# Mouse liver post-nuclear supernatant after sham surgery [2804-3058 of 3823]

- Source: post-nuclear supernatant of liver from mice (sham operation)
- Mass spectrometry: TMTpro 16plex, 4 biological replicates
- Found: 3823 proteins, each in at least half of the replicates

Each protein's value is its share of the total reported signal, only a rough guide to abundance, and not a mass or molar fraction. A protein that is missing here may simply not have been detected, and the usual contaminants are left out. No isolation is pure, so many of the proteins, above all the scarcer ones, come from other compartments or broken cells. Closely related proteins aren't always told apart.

Symbol	Description	Abundance (ppm)	Usual location
Hdhd3	Haloacid dehalogenase-like hydrolase domain-containing protein 3	35	
Ankmy2	Ankyrin repeat and MYND domain-containing protein 2	35	cell projection and cilium
Rragb	Ras-related GTP-binding protein B	35	cytoplasm and lysosome
Ufsp2	Ufm1-specific protease 2	35	endoplasmic reticulum and cytoplasm
Bnip1	Vesicle transport protein SEC20	35	endoplasmic reticulum and mitochondrion
Golga1	Golgin subfamily A member 1	34	Golgi and cytoplasmic vesicle
Rdh16	Retinol dehydrogenase 16	34	endoplasmic reticulum and microsome membrane
Strn3	Striatin-3	34	cytoplasm and membrane
Saa1	Serum amyloid A-1 protein	34	secreted
Zfand2b	AN1-type zinc finger protein 2B	34	endoplasmic reticulum
Arhgef18	Rho guanine nucleotide exchange factor 18	34	cytoplasm and cytoskeleton
Reep6	Receptor expression-enhancing protein 6	34	endoplasmic reticulum and cytoplasmic vesicle
Arap1	Arf-GAP with Rho-GAP domain, ANK repeat and PH domain-containing protein 1	34	cytoplasm and Golgi
Hk1	Hexokinase-1	34	mitochondrion and cytoplasm
Stx12	Syntaxin-12	34	endosome membrane and Golgi
Gnai2	Guanine nucleotide-binding protein G(i) subunit alpha-2	34	cytoplasm and cytoskeleton
Tns3	Tensin-3	34	cell junction and focal adhesion
Ttc4	Tetratricopeptide repeat protein 4	34	nucleus and nucleoplasm
Rexo4	RNA exonuclease 4	34	nucleus and nucleolus
Mkrn2	E3 ubiquitin-protein ligase makorin-2	34	cytoplasm and nucleus
Ap2a1	AP-2 complex subunit alpha-1	34	cell membrane and membrane
Slc35d1	Nucleotide sugar transporter SLC35D1	34	endoplasmic reticulum
Smarce1	SWI/SNF-related matrix-associated actin-dependent regulator of chromatin subfamily E member 1	34	nucleus
Cyp2b10	Cytochrome P450 2B10	34	endoplasmic reticulum and microsome membrane
Ankzf1	tRNA endonuclease ANKZF1	34	cytoplasm
Agt	Angiotensinogen	34	secreted
Prune1	Exopolyphosphatase PRUNE1	34	cytoplasm and nucleus
Rab3ip	Rab-3A-interacting protein	34	cytoplasm and nucleus
Znf219	Zinc finger protein 219	34	nucleus
Map7d1	MAP7 domain-containing protein 1	33	cytoplasm and cytoskeleton
Bcap29	B-cell receptor-associated protein 29	33	endoplasmic reticulum
Adipor2	Adiponectin receptor protein 2	33	cell membrane
Oga	Protein O-GlcNAcase	33	cytoplasm and nucleus
Zc3h4	Zinc finger CCCH domain-containing protein 4	33	chromosome
Chmp1a	Charged multivesicular body protein 1a	33	cytoplasm and endosome membrane
Rbp4	Retinol-binding protein 4	33	secreted
Tbc1d5	TBC1 domain family member 5	33	endosome membrane and cytoplasmic vesicle
Casc3	Protein CASC3	33	cytoplasm and perinuclear region
Ddah2	Putative hydrolase DDAH2	33	cytoplasm and mitochondrion
Arsb	Arylsulfatase B	33	lysosome and cell surface
Hnrnpdl	Heterogeneous nuclear ribonucleoprotein D-like	33	nucleus and cytoplasm
Fus	RNA-binding protein FUS	33	nucleus
Fam114a2	Protein FAM114A2	33	
Serpina3m	Serine protease inhibitor A3M	33	secreted
Mindy3	Ubiquitin carboxyl-terminal hydrolase MINDY-3	33	nucleus
Farp2	FERM, ARHGEF and pleckstrin domain-containing protein 2	33	
Cdh2	Cadherin-2	33	cell membrane and sarcolemma
Actr1b	Beta-centractin	33	cytoplasm and cytoskeleton
Alg5	Dolichyl-phosphate beta-glucosyltransferase	33	endoplasmic reticulum
Cyb5b	Cytochrome b5 type B	33	mitochondrion
Rnase4	Ribonuclease 4	33	secreted
Lemd2	LEM domain-containing protein 2	33	nucleus and cytoplasm
Rpp40	Ribonuclease P protein subunit p40	33	nucleus and nucleolus
Rab4b	Ras-related protein Rab-4B	33	cell membrane and early endosome membrane
Uvrag	UV radiation resistance-associated protein	33	late endosome and lysosome
Slc7a6os	Probable RNA polymerase II nuclear localization protein SLC7A6OS	33	cytoplasm and nucleus
Klhdc4	Kelch domain-containing protein 4	33	
Cyp2b23	Cytochrome P450	33	
Rpia	Ribose-5-phosphate isomerase	33	
C2	Complement C2	33	secreted and cell surface
Fnbp1	Formin-binding protein 1	33	cytoplasm and cytoskeleton
Hpn	Serine protease hepsin	33	apical cell membrane and cell membrane
Itgb2	Integrin beta-2	33	cell membrane and membrane raft
Mvb12a	Multivesicular body subunit 12A	33	cytoplasm and cytoskeleton
Apoc1	Apolipoprotein C-I	33	secreted
Lsm14a	Protein LSM14 homolog A	33	cytoplasm and p-body
Ctr9	RNA polymerase-associated protein CTR9 homolog	33	nucleus
Nutf2	Nuclear transport factor 2	32	cytoplasm and cytosol
Scaf11	SR-related CTD-associated factor 11	32	
Fbxo3	F-box only protein 3	32	nucleus
Ctps1	CTP synthase 1	32	cytoplasm and cytosol
Masp1	Mannan-binding lectin serine protease 1	32	secreted
Nelfa	Negative elongation factor A	32	nucleus
Nmt2	Glycylpeptide N-tetradecanoyltransferase 2	32	cytoplasm and membrane
Polr2c	DNA-directed RNA polymerase II subunit RPB3	32	nucleus
Fis1	Mitochondrial fission 1 protein	32	mitochondrion and peroxisome
Clcc1	Chloride channel CLIC-like protein 1	32	endoplasmic reticulum
Tut1	Speckle targeted PIP5K1A-regulated poly(A) polymerase	32	nucleus and nucleolus
Atp2b1	Plasma membrane calcium-transporting ATPase 1	32	cell membrane and basolateral cell membrane
Morf4l1	Mortality factor 4-like protein 1	32	nucleus
Nudt16	U8 snoRNA-decapping enzyme	32	nucleus and nucleolus
Isy1	Pre-mRNA-splicing factor ISY1 homolog	32	nucleus
Golph3	Golgi phosphoprotein 3	32	Golgi and mitochondrion
Srpk2	SRSF protein kinase 2	32	cytoplasm and nucleus
Prdx3	Thioredoxin-dependent peroxide reductase, mitochondrial	32	mitochondrion and cytoplasm
Parp12	Protein mono-ADP-ribosyltransferase PARP12	32	nucleus and Golgi
Erh	Enhancer of rudimentary homolog	32	nucleus
Q9D9H8	Mitochondrial protein C2orf69 homolog	32	mitochondrion
2200002D01Rik	RIKEN cDNA 2200002D01 gene	32	
Acox3	Peroxisomal acyl-coenzyme A oxidase 3	32	peroxisome
Pik3c2a	Phosphatidylinositol 4-phosphate 3-kinase C2 domain-containing subunit alpha	32	cell membrane and cytoplasmic vesicle
Heatr3	HEAT repeat-containing protein 3	31	
Psap	Prosaposin	31	secreted and lysosome
Gosr1	Golgi SNAP receptor complex member 1	31	Golgi
Hspa14	Heat shock 70 kDa protein 14	31	cytoplasm and cytosol
Pank4	4'-phosphopantetheine phosphatase	31	cytoplasm
Hfe	Hereditary hemochromatosis protein homolog	31	cell membrane
Timm44	Mitochondrial import inner membrane translocase subunit TIM44	31	mitochondrion
Gm4951	Interferon-gamma-inducible GTPase Ifgga2 protein	31	
Osbpl11	Oxysterol-binding protein-related protein 11	31	late endosome membrane and Golgi
Dhx30	ATP-dependent RNA helicase DHX30	31	cytoplasm and mitochondrion
Nifk	MKI67 FHA domain-interacting nucleolar phosphoprotein	31	nucleus and nucleolus
Lin7c	Protein lin-7 homolog C	31	cell membrane and basolateral cell membrane
Plbd1	Phospholipase B-like 1	31	lysosome
Bax	Apoptosis regulator BAX	31	mitochondrion and cytoplasm
Ptpn3	Tyrosine-protein phosphatase non-receptor type 3	31	cell membrane and cytoplasm
Ralb	Ras-related protein Ral-B	31	cell membrane and midbody
Apom	Apolipoprotein M	31	secreted
Fahd2a	Oxaloacetate tautomerase Fahd2a, mitochondrial	31	mitochondrion
Rbm5	RNA-binding protein 5	31	nucleus
Bst2	Bone marrow stromal antigen 2	31	Golgi and cell membrane
Ccdc50	Coiled-coil domain-containing protein 50	31	cytoplasm
Rae1	mRNA export factor	31	cytoplasm and nucleus
Ubl4a	Ubiquitin-like protein 4A	30	cytoplasm and cytosol
Dynll1	Dynein light chain 1, cytoplasmic	30	cytoplasm and cytoskeleton
Lsm14b	Protein LSM14 homolog B	30	cytoplasm and cytoplasmic ribonucleoprotein granule
Vps45	Vacuolar protein sorting-associated protein 45	30	Golgi and endosome membrane
Lcat	Phosphatidylcholine-sterol acyltransferase	30	secreted
Dbr1	Lariat debranching enzyme	30	nucleus
Srsf11	Serine and arginine-rich-splicing factor 11	30	
Mcc	Mutated in colorectal cancers	30	
Sin3a	Paired amphipathic helix protein Sin3a	30	nucleus and nucleolus
Bccip	BRCA2 and CDKN1A-interacting protein	30	nucleus and cytoplasm
Il16	Pro-interleukin-16	30	secreted and cytoplasm
Tbce	Tubulin-specific chaperone E	30	cytoplasm and cytoskeleton
Fkbp1a	Peptidyl-prolyl cis-trans isomerase FKBP1A	30	cytoplasm and cytosol
Phka2	Phosphorylase b kinase regulatory subunit alpha, liver isoform	30	cell membrane
C1s1	Complement C1s-1 subcomponent	30	secreted and cell surface
Flot2	Flotillin-2	30	cell membrane and membrane
Tdrd7	Tudor domain-containing protein 7	30	cytoplasm
Smad2	Mothers against decapentaplegic homolog 2	30	cytoplasm and nucleus
Tbc1d10a	TBC1 domain family member 10A	30	cell projection and microvillus
Galns	N-acetylgalactosamine-6-sulfatase	30	lysosome
Fam107b	Protein FAM107B	30	
Fcgr2	Low affinity immunoglobulin gamma Fc region receptor II	30	cell membrane and cytoplasm
Sec24b	Sec24-related gene family, member B (S. cerevisiae)	30	
Lpgat1	Acyl-CoA:lysophosphatidylglycerol acyltransferase 1	30	endoplasmic reticulum
Fam120c	Constitutive coactivator of PPAR-gamma-like protein 2	30	
Lgals3bp	Galectin-3-binding protein	30	secreted and extracellular space
Rabl3	Rab-like protein 3	30	
Stx18	Syntaxin-18	30	endoplasmic reticulum and Golgi
R3hcc1	R3H and coiled-coil domain-containing protein 1	30	
Fbxo6	F-box only protein 6	30	cytoplasm
Inf2	Inverted formin-2	30	cytoplasm and perinuclear region
Fmo2	Dimethylaniline monooxygenase [N-oxide-forming] 2	30	microsome membrane and endoplasmic reticulum
Hras	GTPase HRas	30	cell membrane and Golgi
Gatad2a	Transcriptional repressor p66 alpha	30	nucleus and chromosome
Ndel1	Nuclear distribution protein nudE-like 1	30	cytoplasm and cytoskeleton
Ggt5	Glutathione hydrolase 5 proenzyme	30	membrane
Cpsf3	Cleavage and polyadenylation specificity factor subunit 3	30	nucleus
Pggt1b	Geranylgeranyl transferase type-1 subunit beta	30	
Tm9sf2	Transmembrane 9 superfamily member 2	30	endosome membrane and Golgi
Atp9b	Probable phospholipid-transporting ATPase IIB	30	Golgi
Ero1b	ERO1-like protein beta	30	endoplasmic reticulum
Fkbp2	Peptidyl-prolyl cis-trans isomerase FKBP2	29	endoplasmic reticulum
Atp5f1d	ATP synthase F(1) complex subunit delta, mitochondrial	29	mitochondrion
Pdcd6	Programmed cell death protein 6	29	endoplasmic reticulum and cytoplasmic vesicle
Mtmr12	Myotubularin-related protein 12	29	cytoplasm and sarcoplasmic reticulum
Ppp2r5e	Serine/threonine-protein phosphatase 2A 56 kDa regulatory subunit epsilon isoform	29	cytoplasm
Ctsc	Dipeptidyl peptidase 1	29	lysosome
Ubxn7	UBX domain-containing protein 7	29	nucleus
Fbln5	Fibulin-5	29	secreted and extracellular space
Pwp1	Periodic tryptophan protein 1 homolog	29	nucleus and nucleolus
P10404	MLV-related proviral Env polyprotein	29	virion membrane and cell membrane
Cryzl1	Quinone oxidoreductase-like protein 1	29	early endosome
Hspb1	Heat shock protein beta-1	29	cytoplasm and nucleus
Smarcc1	SWI/SNF complex subunit SMARCC1	29	nucleus and cytoplasm
Aftph	Aftiphilin	29	cytoplasm and perinuclear region
Tsc2	Tuberin	29	lysosome and cytoplasm
Ncbp2	Nuclear cap-binding protein subunit 2	29	nucleus and cytoplasm
Acp5	Tartrate-resistant acid phosphatase type 5	29	lysosome
Mtr	Methionine synthase	29	cytoplasm
Snrk	SNF-related serine/threonine-protein kinase	29	nucleus
Ptprk	Receptor-type tyrosine-protein phosphatase kappa	29	membrane
Tarbp2	RISC-loading complex subunit TARBP2	29	cytoplasm and perinuclear region
Ythdf2	YTH domain-containing family protein 2	29	cytoplasm and cytosol
Pank1	Pantothenate kinase 1	29	nucleus and nucleolus
Stk3	Serine/threonine-protein kinase 3	29	cytoplasm and nucleus
Gatad2b	Transcriptional repressor p66-beta	29	nucleus and chromosome
Ptprf	Receptor-type tyrosine-protein phosphatase F	29	membrane
Ascc2	Activating signal cointegrator 1 complex subunit 2	29	nucleus
Ints3	Integrator complex subunit 3	29	nucleus and cytoplasm
Raf1	RAF proto-oncogene serine/threonine-protein kinase	29	cytoplasm and cell membrane
Meak7	MTOR-associated protein MEAK7	29	membrane and cytoplasm
Pde4dip	Myomegalin	28	cytoplasm and cytoskeleton
Ctcf	Transcriptional repressor CTCF	28	nucleus and nucleoplasm
Nek9	Serine/threonine-protein kinase Nek9	28	cytoplasm and nucleus
Gar1	H/ACA ribonucleoprotein complex subunit 1	28	nucleus and nucleolus
Rrs1	Ribosome biogenesis regulatory protein homolog	28	nucleus and nucleolus
Herc4	Probable E3 ubiquitin-protein ligase HERC4	28	cytoplasm and cytosol
Tspan31	Tetraspanin-31	28	membrane
Tbk1	Serine/threonine-protein kinase TBK1	28	cytoplasm
Sfr1	Swi5-dependent recombination DNA repair protein 1 homolog	28	nucleus
Dffa	DNA fragmentation factor subunit alpha	28	cytoplasm
Taok1	Serine/threonine-protein kinase TAO1	28	cytoplasm
Ganc	Neutral alpha-glucosidase C	28	
Pdcd5	Programmed cell death protein 5	28	
Edc3	Enhancer of mRNA-decapping protein 3	28	cytoplasm and p-body
Srek1	Splicing regulatory glutamine/lysine-rich protein 1	28	nucleus
Rab22a	Ras-related protein Rab-22A	28	endosome membrane and cell membrane
Msrb1	Methionine-R-sulfoxide reductase B1	28	cytoplasm and nucleus
Fnbp1l	Formin-binding protein 1-like	28	cytoplasm and cytoskeleton
Ric8a	Chaperone Ric-8A	28	cytoplasm and cell cortex
Myd88	Myeloid differentiation primary response protein MyD88	28	cytoplasm and nucleus
Stx8	Syntaxin-8	28	membrane
Afg2a	ATPase family gene 2 protein homolog A	28	cytoplasm and mitochondrion
Lifr	Leukemia inhibitory factor receptor	27	cell membrane and secreted
Uap1l1	UDP-N-acetylhexosamine pyrophosphorylase-like protein 1	27	
Ppie	Peptidyl-prolyl cis-trans isomerase E	27	nucleus
Flot1	Flotillin-1	27	cell membrane and endosome
Abcc3	ATP-binding cassette sub-family C member 3	27	basolateral cell membrane and basal cell membrane
Xiap	E3 ubiquitin-protein ligase XIAP	27	cytoplasm and nucleus
Ube2j1	Ubiquitin-conjugating enzyme E2 J1	27	endoplasmic reticulum
Sfxn1	Sideroflexin-1	27	mitochondrion
Fads2	Acyl-CoA 6-desaturase	27	endoplasmic reticulum
Ndst1	Bifunctional heparan sulfate N-deacetylase/N-sulfotransferase 1	27	Golgi
Mup10	Major urinary protein 10	27	
Mrtfb	Myocardin-related transcription factor B	27	nucleus
Nbas	Neuroblastoma-amplified sequence	27	
Prp4k	Serine/threonine-protein kinase PRP4 homolog	27	nucleus and chromosome
Upf2	Regulator of nonsense transcripts 2	27	cytoplasm and perinuclear region
Ibtk	Inhibitor of Bruton tyrosine kinase	27	cytoplasm and membrane
Ubr5	E3 ubiquitin-protein ligase UBR5	27	nucleus and cytoplasm
Ube2d2	Ubiquitin-conjugating enzyme E2 D2	27	
Tor1a	Torsin-1A	27	endoplasmic reticulum and nucleus
Syvn1	E3 ubiquitin-protein ligase synoviolin	27	endoplasmic reticulum
Znf207	BUB3-interacting and GLEBS motif-containing protein ZNF207	27	nucleus and chromosome
AI182371	Expressed sequence AI182371	27	
Papss1	Bifunctional 3'-phosphoadenosine 5'-phosphosulfate synthase 1	27	
Ddx27	Probable ATP-dependent RNA helicase DDX27	27	nucleus and nucleolus
Itfg2	KICSTOR complex protein ITFG2	27	lysosome
Cab39l	Calcium-binding protein 39-like	27	
Map3k2	Mitogen-activated protein kinase kinase kinase 2	27	cytoplasm and nucleus
Khnyn	Protein KHNYN	27	
Abhd3	Phospholipase ABHD3	27	membrane
Hspbp1	Hsp70-binding protein 1	27	
Ankhd1	Ankyrin repeat and KH domain-containing 1	27	
Tomm70	Mitochondrial import receptor subunit TOM70	26	mitochondrion
Stx4	Syntaxin-4	26	cell membrane and cell projection
Tfe3	Transcription factor E3	26	cytoplasm and cytosol
Plekha5	Pleckstrin homology domain-containing, family A member 5	26	
Nadk	NAD kinase	26	
Rheb	GTP-binding protein Rheb	26	endomembrane system and lysosome
Stam2	Signal transducing adapter molecule 2	26	cytoplasm and early endosome membrane
Exosc7	Exosome complex exonuclease RRP42	26	nucleus and nucleolus
Gga1	ADP-ribosylation factor-binding protein GGA1	26	Golgi and endosome membrane
Trim2	Tripartite motif-containing protein 2	26	cytoplasm
Lad1	Ladinin-1	26	secreted and extracellular space
Spag7	Sperm-associated antigen 7	26	nucleus
Tap1	Antigen peptide transporter 1	26	endoplasmic reticulum
Msh2	DNA mismatch repair protein Msh2	26	nucleus and chromosome
Scyl3	Protein-associating with the carboxyl-terminal domain of ezrin	26	cytoplasm and Golgi
Tmem102	Transmembrane protein 102	26	cell membrane
Eipr1	EARP and GARP complex-interacting protein 1	26	Golgi
Plekho2	Pleckstrin homology domain-containing family O member 2	26	